Danio rerio Septin (sept10)

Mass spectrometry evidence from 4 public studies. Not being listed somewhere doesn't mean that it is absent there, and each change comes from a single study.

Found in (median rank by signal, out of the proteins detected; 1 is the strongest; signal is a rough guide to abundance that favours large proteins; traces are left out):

• larva — no. 1600 of 6000 (1 study)
• embryo — no. 1800 of 7700 (1 study)
• eye — no. 1500 of 2700 (1 study)
• larval trunk — no. 2200 of 5700 (1 study)